# Deoxyguanosine kinase (DGUOK), Bos taurus

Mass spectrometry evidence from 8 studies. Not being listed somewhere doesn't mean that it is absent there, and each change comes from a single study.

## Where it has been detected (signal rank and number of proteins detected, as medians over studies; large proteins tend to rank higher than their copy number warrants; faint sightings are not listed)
sperm [#560 of 1700 (3 studies, 380 to 880)]
submandibular gland [#1200 of 3100 (1 study)]
anterior pituitary [#1400 of 3800 (1 study)]
kidney [#2600 of 5200 (1 study)]
granulosa cells [#2700 of 4100 (1 study)]
arcuate nucleus [#2900 of 4300 (1 study)]